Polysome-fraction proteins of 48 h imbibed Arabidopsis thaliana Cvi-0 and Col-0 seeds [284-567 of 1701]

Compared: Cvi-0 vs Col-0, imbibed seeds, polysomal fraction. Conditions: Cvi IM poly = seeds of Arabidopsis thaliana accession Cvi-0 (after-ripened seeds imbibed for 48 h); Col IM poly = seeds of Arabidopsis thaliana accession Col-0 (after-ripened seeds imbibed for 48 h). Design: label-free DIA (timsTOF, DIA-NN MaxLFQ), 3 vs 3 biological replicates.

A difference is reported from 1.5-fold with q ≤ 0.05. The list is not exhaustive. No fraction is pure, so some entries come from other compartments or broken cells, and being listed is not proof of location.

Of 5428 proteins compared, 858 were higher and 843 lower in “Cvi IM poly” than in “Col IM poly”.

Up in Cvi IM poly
FKBP53, Peptidyl-prolyl cis-trans isomerase FKBP53	5.3-fold, 3/3 agree
At1g78780, Pathogenesis-related family protein	5.3-fold, 3/3 agree
DEGP1, Protease Do-like 1, chloroplastic	5.3-fold, 3/3 agree
CID2, Polyadenylate-binding protein-interacting protein 2	5.2-fold, 3/3 agree
BAM8, Beta-amylase 8	5.2-fold, 3/3 agree
CYP76C7, Cytochrome P450 monooxygenase-like protein	5.2-fold, 3/3 agree
EDA2, Probable serine protease EDA2	5.2-fold, 3/3 agree
At3g26140, Cellulase (Glycosyl hydrolase family 5) protein	5.2-fold, 3/3 agree
HSP90-1, Heat shock protein 90-1	5.2-fold, 3/3 agree
At3g22520, Spindle assembly abnormal protein	5.2-fold, 3/3 agree
At1g11200, Organic solute transporter ostalpha protein (DUF300)	5.1-fold, 2/2 agree
At3g15260, Probable protein phosphatase 2C 39	5.1-fold, 3/3 agree
OBAP1B, Oil body-associated protein 1B	5-fold, 3/3 agree
ABCG8, ABC transporter G family member 8	5-fold, 3/3 agree
GDH1, Glutamate dehydrogenase 1	5-fold, 3/3 agree
At3g21600, Senescence/dehydration-associated protein-like protein	5-fold, 3/3 agree
DCI1, Delta(3,5)-Delta(2,4)-dienoyl-CoA isomerase, peroxisomal	5-fold, 3/3 agree
HSP15.7, 15.7 kDa heat shock protein, peroxisomal	4.9-fold, 3/3 agree
UGT76E12, Flavonol 3-O-glucosyltransferase UGT76E12	4.9-fold, 3/3 agree
PBB2, Proteasome subunit beta type-7-B	4.9-fold, 3/3 agree
CYP75B1, Flavonoid 3'-monooxygenase	4.9-fold, 3/3 agree
At5g12110, Elongation factor 1-beta 1	4.9-fold, 3/3 agree
At3g04190, Germin-like protein subfamily 1 member 5	4.9-fold, 2/2 agree
At5g10160, 3-hydroxyacyl-[acyl-carrier-protein] dehydratase	4.8-fold, 3/3 agree
SGR2, Phospholipase SGR2	4.8-fold, 3/3 agree
GSTZ1, Glutathione S-transferase Z1	4.8-fold, 3/3 agree
KAKU4, Protein KAKU4	4.8-fold, 3/3 agree
SNX1, Sorting nexin 1	4.8-fold, 3/3 agree
RGGA, RGG repeats nuclear RNA binding protein A	4.8-fold, 3/3 agree
SDR3c, Short-chain dehydrogenase reductase 3c	4.8-fold, 3/3 agree
At3g48980, O-glucosyltransferase rumi-like protein (DUF821)	4.7-fold, 3/3 agree
FLA10, Fasciclin-like arabinogalactan protein 10	4.7-fold, 3/3 agree
F6I1.15, At1g16880	4.7-fold, 3/3 agree
CYP18-3, Peptidyl-prolyl cis-trans isomerase CYP18-3	4.7-fold, 3/3 agree
FXG1, Alpha-L-fucosidase 3	4.7-fold, 2/2 agree
At1g77710, Ubiquitin-fold modifier 1	4.7-fold, 3/3 agree
PPH, Pheophytinase, chloroplastic	4.7-fold, 3/3 agree
At1g09500, At1g09500/F14J9_16	4.7-fold, 3/3 agree
At5g20940, beta-glucosidase	4.6-fold, 3/3 agree
MBD11, Methyl-CpG-binding domain-containing protein 11	4.6-fold, 3/3 agree
At4g33120, At4g33120	4.6-fold, 3/3 agree
At1g11880, GPI mannosyltransferase 2	4.6-fold, 3/3 agree
At5g50170, C2 and GRAM domain-containing protein At5g50170	4.6-fold, 3/3 agree
NPSN13, Novel plant SNARE 13	4.6-fold, 3/3 agree
At5g48680, At5g48680	4.6-fold, 2/2 agree
NSP5, Thiohydroximate-O-sulfate sulfur/sulfate-lyase (nitrile-forming) NSP5	4.6-fold, 3/3 agree
CYP84A1, Cytochrome P450 84A1	4.6-fold, 3/3 agree
CTF2A, FAD/NAD(P)-binding oxidoreductase family protein	4.6-fold, 2/2 agree
AGD2, Probable aldo-keto reductase 2	4.6-fold, 3/3 agree
PPCS1, Phosphopantothenate--cysteine ligase 1	4.5-fold, 3/3 agree
UGT75B1, UDP-glycosyltransferase 75B1	4.5-fold, 3/3 agree
MPP10, M phase phosphoprotein 10	4.5-fold, 3/3 agree
At5g49555, Pyridine nucleotide-disulfide oxidoreductase domain-containing protein 2	4.5-fold, 3/3 agree
At5g59250, D-xylose-proton symporter-like 3, chloroplastic	4.5-fold, 3/3 agree
At4g22360, SWIB complex BAF60b domain-containing protein	4.5-fold, 3/3 agree
CML50, Probable calcium-binding protein CML50	4.4-fold, 2/2 agree
DTX1, Protein DETOXIFICATION 1	4.4-fold, 3/3 agree
At1g75040, Pathogenesis-related protein 5	4.4-fold, 3/3 agree
At5g11330, At5g11330	4.4-fold, 2/2 agree
HBP1, At1g17100	4.4-fold, 3/3 agree
XTH25, Probable xyloglucan endotransglucosylase/hydrolase protein 25	4.4-fold, 3/3 agree
PIMT1, Protein-L-isoaspartate O-methyltransferase 1	4.4-fold, 3/3 agree
FAD-OXR, Berberine bridge enzyme-like 22	4.4-fold, 3/3 agree
MEE14, CCG-binding protein 1	4.4-fold, 3/3 agree
KTI5, Kunitz trypsin inhibitor 5	4.4-fold, 3/3 agree
At1g11320, GDSL esterase/lipase	4.4-fold, 3/3 agree
F1C9.29, F1C9.29 protein	4.4-fold, 3/3 agree
At5g60760, P-loop NTPase domain-containing protein LPA1 homolog 1	4.4-fold, 2/2 agree
KIN14B, Kinesin-like protein KIN-14B	4.3-fold, 3/3 agree
QRT3, Polygalacturonase QRT3	4.3-fold, 3/3 agree
MSD2, Superoxide dismutase [Mn] 2, mitochondrial	4.3-fold, 3/3 agree
NDP1, At5g02130	4.3-fold, 3/3 agree
PDC2, Pyruvate decarboxylase 2	4.3-fold, 3/3 agree
At5g09390, AT5g09390/T5E8_190	4.3-fold, 3/3 agree
At1g24360, 3-oxoacyl-[acyl-carrier-protein] reductase, chloroplastic	4.3-fold, 3/3 agree
At1g23070, Protein LAZ1 homolog 2	4.3-fold, 3/3 agree
LEA29, Late embryogenesis abundant protein 29	4.3-fold, 3/3 agree
UGT76E11, UDP-glycosyltransferase 76E11	4.3-fold, 2/2 agree
NAT5, Nucleobase-ascorbate transporter 5	4.2-fold, 3/3 agree
PAO, Pheophorbide a oxygenase, chloroplastic	4.2-fold, 3/3 agree
NPSN12/NPSN13, Novel plant SNARE 12	4.2-fold, 3/3 agree
At1g07985, Expressed protein	4.2-fold, 3/3 agree
TKL-2, Transketolase-2, chloroplastic	4.2-fold, 3/3 agree
CHR10, Probable helicase CHR10	4.2-fold, 3/3 agree
MEM1, C3HC zinc finger-like protein	4.2-fold, 3/3 agree
ANTR5, Probable anion transporter 5	4.2-fold, 3/3 agree
NPF2.13, Protein NRT1/ PTR FAMILY 2.13	4.2-fold, 3/3 agree
TOL3, TOM1-like protein 3	4.2-fold, 3/3 agree
SDT, Spermidine sinapoyl-CoA acyltransferase	4.2-fold, 3/3 agree
At5g19300, At5g19300	4.2-fold, 2/2 agree
MPK3, Mitogen-activated protein kinase 3	4.2-fold, 2/2 agree
At2g43580, Endochitinase At2g43580	4.2-fold, 3/3 agree
At5g22580, Stress-response A/B barrel domain-containing protein At5g22580	4.2-fold, 3/3 agree
HIR2, Hypersensitive-induced response protein 2	4.2-fold, 3/3 agree
UGT85A5, UDP-glycosyltransferase 85A5	4.2-fold, 2/2 agree
XERO1, Dehydrin Xero 1	4.1-fold, 3/3 agree
At2g02400, NAD(P)-binding Rossmann-fold superfamily protein	4.1-fold, 3/3 agree
PV42A, SNF1-related protein kinase regulatory subunit gamma-like PV42a	4.1-fold, 3/3 agree
ALKBH1C, DNA N(6)-methyladenine demethylase ALKBH1C	4.1-fold, 3/3 agree
At1g47980, Desiccation-like protein	4.1-fold, 3/3 agree
VAMP712, Vesicle-associated membrane protein 712	4.1-fold, 3/3 agree
AT4G12700.1, At4g12700	4.1-fold, 3/3 agree
At3g26770, Alcohol dehydrogenase-like protein	4.1-fold, 3/3 agree
ENY, Zinc finger protein ENHYDROUS	4.1-fold, 2/2 agree
TOL6, TOM1-like protein 6	4.1-fold, 2/2 agree
BGAL3, Beta-galactosidase 3	4.1-fold, 3/3 agree
At1g23430, Peptidase C15, pyroglutamyl peptidase I-like protein	4.1-fold, 3/3 agree
SBT2.4, Subtilisin-like protease SBT2.4	4.1-fold, 2/2 agree
At4g01870, TolB protein-like protein	4.1-fold, 3/3 agree
ETFA, Electron transfer flavoprotein subunit alpha, mitochondrial	4-fold, 3/3 agree
UCH3, Ubiquitin carboxyl-terminal hydrolase 3	4-fold, 3/3 agree
AAC3, ADP,ATP carrier protein 3, mitochondrial	4-fold, 3/3 agree
HSP17.6B, 17.6 kDa class I heat shock protein 2	4-fold, 3/3 agree
At2g18540, Vicilin-like seed storage protein At2g18540	4-fold, 3/3 agree
EMB3003, Dihydrolipoyllysine-residue acetyltransferase component 5 of pyruvate dehydrogenase complex, chloroplastic	4-fold, 3/3 agree
At2g43780, Cytochrome oxidase assembly protein	4-fold, 3/3 agree
ZIP4, Zinc transporter 4, chloroplastic	4-fold, 3/3 agree
PPD4, PsbP domain-containing protein 4, chloroplastic	4-fold, 3/3 agree
At3g03560, Uncharacterized protein	4-fold, 2/2 agree
HSP17.8/HSP17.6A, 17.8 kDa class I heat shock protein	3.9-fold, 3/3 agree
NIA1, Nitrate reductase [NADH] 1	3.9-fold, 3/3 agree
MBD10, Methyl-CpG-binding domain-containing protein 10	3.9-fold, 3/3 agree
EBM, Mannosylglycoprotein endo-beta-mannosidase	3.9-fold, 3/3 agree
ATG101, Autophagy-related protein 101	3.9-fold, 3/3 agree
UBC30, Ubiquitin-conjugating enzyme E2 30	3.9-fold, 3/3 agree
At3g04560, F7O18.3 protein	3.9-fold, 3/3 agree
T22I11.11, Secondary thiamine-phosphate synthase enzyme	3.9-fold, 3/3 agree
FIM1, Fimbrin-1	3.9-fold, 3/3 agree
At5g22880/At1g07790/At2g28720/…, Histone H2B.10	3.9-fold, 3/3 agree
CYP714A1, Cytochrome P450 714A1	3.9-fold, 3/3 agree
At5g45310, AT5g45310/K9E15_9	3.9-fold, 3/3 agree
At4g01897, At4g01897	3.9-fold, 3/3 agree
NIT2, Nitrilase 2	3.8-fold, 3/3 agree
At3g28220, AT3g28220/T19D11_3	3.8-fold, 3/3 agree
WRKY32, Probable WRKY transcription factor 32	3.8-fold, 3/3 agree
At3g03320, At3g03320	3.8-fold, 2/2 agree
PBB1/PBB2, Proteasome subunit beta type-7-A	3.8-fold, 3/3 agree
PDS5E, Sister chromatid cohesion protein PDS5 homolog E	3.8-fold, 3/3 agree
At2g44260, DUF946 family protein (DUF946)	3.8-fold, 3/3 agree
At4g03200, Catalytics	3.8-fold, 3/3 agree
COQ9, Ubiquinone biosynthesis protein	3.8-fold, 3/3 agree
CYP71A19, Cytochrome P450 71A19	3.8-fold, 3/3 agree

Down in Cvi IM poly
GLO1/GLO2, Glycolate oxidase 1	6.1-fold, 3/3 agree
RPS4, Small ribosomal subunit protein uS4m	6.1-fold, 2/2 agree
RD21A, Cysteine proteinase RD21A	6.1-fold, 3/3 agree
LHCB4.1, Chlorophyll a-b binding protein CP29.1, chloroplastic	6.1-fold, 2/2 agree
RPS11B/RPS11A/RPS11C, Small ribosomal subunit protein uS17y	6-fold, 3/3 agree
SCPL29, Serine carboxypeptidase-like 29	6-fold, 3/3 agree
RPS26A/RPS26B/RPS26C, Small ribosomal subunit protein eS26y	6-fold, 3/3 agree
PER71, Peroxidase 71	6-fold, 3/3 agree
At5g14910, AT5g14910/F2G14_30	6-fold, 3/3 agree
At5g14050, U3 small nucleolar RNA-associated protein 18 homolog	6-fold, 2/2 agree
PAE3, Pectin acetylesterase 3	5.9-fold, 3/3 agree
LIP2, Triacylglycerol lipase 2	5.8-fold, 3/3 agree
At2g24280, Alpha/beta-Hydrolases superfamily protein	5.8-fold, 3/3 agree
ERD2B, ER lumen protein-retaining receptor B	5.8-fold, 3/3 agree
RPS24B, Small ribosomal subunit protein eS24y	5.8-fold, 3/3 agree
rps2, Small ribosomal subunit protein uS2c	5.7-fold, 3/3 agree
CYT1, Mannose-1-phosphate guanylyltransferase 1	5.7-fold, 3/3 agree
OFUT15, O-fucosyltransferase 15	5.7-fold, 3/3 agree
DL3860C, Adenylyl cyclase	5.7-fold, 3/3 agree
At4g01210, Glycosyl transferase family 1 protein	5.7-fold, 2/2 agree
SAM2/SAM1/METK4/…, S-adenosylmethionine synthase 2	5.6-fold, 3/3 agree
At1g64650, Molybdate-anion transporter	5.6-fold, 3/3 agree
ALDH3F1, Aldehyde dehydrogenase family 3 member F1	5.6-fold, 3/3 agree
RPS13, Small ribosomal subunit protein uS13c	5.6-fold, 3/3 agree
TMN8/TMN9, Transmembrane 9 superfamily member 8	5.6-fold, 3/3 agree
AAE16, Probable acyl-activating enzyme 16, chloroplastic	5.5-fold, 3/3 agree
SCPL25, Serine carboxypeptidase-like 25	5.5-fold, 3/3 agree
UGT75D1, UDP-glycosyltransferase 75D1	5.5-fold, 2/2 agree
psbA, Photosystem II protein D1	5.5-fold, 2/2 agree
PEX6, Peroxisomal ATPase PEX6	5.5-fold, 2/2 agree
LHCB1.3, Chlorophyll a-b binding protein 1, chloroplastic	5.5-fold, 3/3 agree
At1g20770, Vacuolar ATPase assembly protein VMA22	5.5-fold, 3/3 agree
EMB2247, Valine--tRNA ligase, chloroplastic/mitochondrial 2	5.4-fold, 3/3 agree
At1g26850, Probable methyltransferase PMT2	5.4-fold, 3/3 agree
MBD9, Methyl-CpG-binding domain-containing protein 9	5.4-fold, 2/2 agree
rpoA, DNA-directed RNA polymerase subunit alpha	5.4-fold, 3/3 agree
DEGP7, Protease Do-like 7	5.4-fold, 3/3 agree
RPL32B, Large ribosomal subunit protein eL32y	5.4-fold, 3/3 agree
At3g02060, ATP-dependent DNA helicase At3g02060, chloroplastic	5.4-fold, 2/2 agree
RPS19, Small ribosomal subunit protein uS19m	5.3-fold, 3/3 agree
TUBB9, Tubulin beta-9 chain	5.3-fold, 3/3 agree
rps11, Small ribosomal subunit protein uS11c	5.3-fold, 3/3 agree
RPL34C, Large ribosomal subunit protein eL34x	5.3-fold, 2/2 agree
CCR4-2, Carbon catabolite repressor protein 4 homolog 2	5.2-fold, 2/2 agree
RPL10AC, Large ribosomal subunit protein uL1x	5.2-fold, 3/3 agree
TMN2/TMN3, Transmembrane 9 superfamily member 2	5.2-fold, 3/3 agree
At4g33940, ARM repeat superfamily protein	5.2-fold, 3/3 agree
TAF15B, Transcription initiation factor TFIID subunit 15b	5.2-fold, 2/2 agree
At1g07830, Large ribosomal subunit protein uL29m	5.2-fold, 3/3 agree
ABCG36, ABC transporter G family member 36	5.2-fold, 3/3 agree
rpl14, Large ribosomal subunit protein uL14c	5.2-fold, 3/3 agree
At5g11420, BIIDXI-like protein At5g11420	5.1-fold, 2/2 agree
RPL31A/RPL31B, Large ribosomal subunit protein eL31z	5.1-fold, 2/2 agree
PES1, Phytyl ester synthase 1, chloroplastic	5.1-fold, 3/3 agree
At3g23300, Probable methyltransferase PMT1	5.1-fold, 3/3 agree
ANN2, Annexin D2	5.1-fold, 3/3 agree
At3g05100, S-adenosyl-L-methionine-dependent methyltransferases superfamily protein	5-fold, 3/3 agree
RPS27D, Small ribosomal subunit protein eS27w	5-fold, 3/3 agree
rps7-A, Small ribosomal subunit protein uS7cz/uS7cy	5-fold, 3/3 agree
rps8, Small ribosomal subunit protein uS8c	5-fold, 3/3 agree
At1g20050, Probable 3-beta-hydroxysteroid-Delta(8),Delta(7)-isomerase	5-fold, 3/3 agree
RPS9, Small ribosomal subunit protein uS9c	4.9-fold, 2/2 agree
STR11, Rhodanese-like domain-containing protein 11, chloroplastic	4.9-fold, 2/2 agree
ATALBA2, Alba DNA/RNA-binding protein	4.9-fold, 3/3 agree
RWA2, Protein REDUCED WALL ACETYLATION 2	4.9-fold, 3/3 agree
RPS20, Small ribosomal subunit protein bS20c	4.9-fold, 3/3 agree
rps3, Small ribosomal subunit protein uS3c	4.9-fold, 3/3 agree
At3g15590, Pentatricopeptide repeat-containing protein At3g15590, mitochondrial	4.9-fold, 2/2 agree
At5g27410, Branched-chain-amino-acid aminotransferase-like protein 2	4.9-fold, 2/2 agree
CGR2, Probable pectin methylesterase CGR2	4.9-fold, 3/3 agree
AHASS2, Acetolactate synthase small subunit 2, chloroplastic	4.9-fold, 3/3 agree
CGR3, Probable pectin methylesterase CGR3	4.9-fold, 3/3 agree
At3g45310, Thiol protease aleurain-like	4.9-fold, 3/3 agree
At3g17430, Probable sugar phosphate/phosphate translocator At3g17430	4.8-fold, 2/2 agree
FLN1, Fructokinase-like 1, chloroplastic	4.8-fold, 3/3 agree
At1g30680, Twinkle homolog protein, chloroplastic/mitochondrial	4.8-fold, 2/2 agree
AHASS1, Acetolactate synthase small subunit 1, chloroplastic	4.8-fold, 3/3 agree
MDAR4, Monodehydroascorbate reductase 4, peroxisomal	4.7-fold, 3/3 agree
RHM1, Trifunctional UDP-glucose 4,6-dehydratase/UDP-4-keto-6-deoxy-D-glucose 3,5-epimerase/UDP-4-keto-L-rhamnose-reductase RHM1	4.7-fold, 3/3 agree
At2g25430, Putative clathrin assembly protein At2g25430	4.7-fold, 3/3 agree
TUBB1/TUBB4/TUBB5/…, Tubulin beta-1 chain	4.6-fold, 3/3 agree
QS, Quinolinate synthase, chloroplastic	4.6-fold, 2/2 agree
QUA2, Probable pectin methyltransferase QUA2	4.6-fold, 3/3 agree
At5g16590, Probable inactive receptor kinase At5g16590	4.6-fold, 2/2 agree
FIB2/FIB1, rRNA 2'-O-methyltransferase fibrillarin 2	4.6-fold, 3/3 agree
At1g48610, Putative DNA-binding protein At1g48610	4.6-fold, 3/3 agree
APL2, Glucose-1-phosphate adenylyltransferase large subunit 2, chloroplastic	4.6-fold, 3/3 agree
SECA2, Protein translocase subunit SECA2, chloroplastic	4.6-fold, 2/2 agree
RBCS-1B, Ribulose bisphosphate carboxylase small subunit 1B, chloroplastic	4.6-fold, 2/2 agree
THADA, Thyroid adenoma-associated-like protein	4.6-fold, 2/2 agree
RPS3B/RPS3A, Small ribosomal subunit protein uS3y	4.5-fold, 3/3 agree
GNL1, ARF guanine-nucleotide exchange factor GNL1	4.5-fold, 3/3 agree
LHCB5, Chlorophyll a-b binding protein CP26, chloroplastic	4.5-fold, 3/3 agree
PME1, Pectinesterase 1	4.5-fold, 3/3 agree
CXE18, Probable carboxylesterase 18	4.5-fold, 2/2 agree
rps12-A, Small ribosomal subunit protein uS12cz/uS12cy	4.5-fold, 2/2 agree
SEC13B, Protein transport protein SEC13 homolog B	4.5-fold, 3/3 agree
GCP2, Gamma-tubulin complex component 2	4.5-fold, 3/3 agree
At1g30630, Coatomer subunit epsilon-1	4.5-fold, 3/3 agree
PFP-ALPHA1, Pyrophosphate--fructose 6-phosphate 1-phosphotransferase subunit alpha 1	4.5-fold, 3/3 agree
PTAC3, Plastid transcriptionally active 3	4.5-fold, 2/2 agree
DJA6, Chaperone protein dnaJ A6, chloroplastic	4.4-fold, 3/3 agree
HEMB1, Delta-aminolevulinic acid dehydratase 1, chloroplastic	4.4-fold, 2/2 agree
PSAF, Photosystem I reaction center subunit III, chloroplastic	4.4-fold, 3/3 agree
PNC2, Peroxisomal adenine nucleotide carrier 2	4.4-fold, 3/3 agree
ATJ3, Chaperone protein dnaJ 3	4.4-fold, 3/3 agree
NPF2.11, Protein NRT1/ PTR FAMILY 2.11	4.4-fold, 2/2 agree
NOP2A, 25S rRNA (cytosine-C(5))-methyltransferase NOP2A	4.4-fold, 3/3 agree
UXS4/UXS2, UDP-glucuronic acid decarboxylase 4	4.4-fold, 3/3 agree
RPS3AB/RPS3AA, Small ribosomal subunit protein eS1y	4.4-fold, 3/3 agree
RPN1B, 26S proteasome non-ATPase regulatory subunit 2 homolog B	4.4-fold, 3/3 agree
At5g27670, Probable histone H2A.5	4.4-fold, 2/2 agree
At1g44920, T12C22.21 protein	4.4-fold, 3/3 agree
At1g31850, Probable methyltransferase PMT20	4.3-fold, 3/3 agree
At5g12940, Leucine-rich repeat (LRR) family protein	4.3-fold, 3/3 agree
At5g23390, AT5g23390/T32G24_2	4.3-fold, 2/2 agree
SCPL26, Serine carboxypeptidase-like 26	4.3-fold, 2/2 agree
PAT1, Anthranilate phosphoribosyltransferase, chloroplastic	4.3-fold, 3/3 agree
FLU, Protein FLUORESCENT IN BLUE LIGHT, chloroplastic	4.3-fold, 3/3 agree
At1g62020/At2g21390, Coatomer subunit alpha-1	4.3-fold, 3/3 agree
PMEI12, Pectinesterase inhibitor 12	4.2-fold, 2/2 agree
ATJ2/ATJ3, Chaperone protein dnaJ 2	4.2-fold, 3/3 agree
MLP28, MLP-like protein 28	4.2-fold, 3/3 agree
ECA1/ECA4, Calcium-transporting ATPase 1, endoplasmic reticulum-type	4.2-fold, 3/3 agree
ATHA2-1, F17A17.37 protein	4.2-fold, 3/3 agree
PICL, Myosin heavy chain, embryonic smooth protein	4.2-fold, 2/2 agree
MMT1, Methionine S-methyltransferase	4.2-fold, 3/3 agree
RPS1, Small ribosomal subunit protein bS1c	4.2-fold, 3/3 agree
UXS2, UDP-glucuronic acid decarboxylase 2	4.2-fold, 3/3 agree
At3g62530, ARM repeat superfamily protein	4.2-fold, 3/3 agree
GSO2, LRR receptor-like serine/threonine-protein kinase GSO2	4.2-fold, 3/3 agree
At4g15955, Alpha/beta-Hydrolases superfamily protein	4.2-fold, 2/2 agree
RPL15A/RPL15B, Large ribosomal subunit protein eL15z	4.2-fold, 3/3 agree
NRPA2, DNA-directed RNA polymerase I subunit 2	4.2-fold, 3/3 agree
At1g65220, ARM repeat superfamily protein	4.2-fold, 3/3 agree
rpl20, Large ribosomal subunit protein bL20c	4.2-fold, 3/3 agree
At1g19525, Pentatricopeptide repeat-containing protein At1g19525	4.2-fold, 3/3 agree
NUG2, Nuclear/nucleolar GTPase 2	4.1-fold, 3/3 agree
UXS1, UDP-glucuronic acid decarboxylase 1	4.1-fold, 3/3 agree
APX1, L-ascorbate peroxidase 1, cytosolic	4.1-fold, 3/3 agree
At1g29320, Transducin/WD40 repeat-like superfamily protein	4.1-fold, 3/3 agree
IQD31, Protein IQ-DOMAIN 31	4.1-fold, 3/3 agree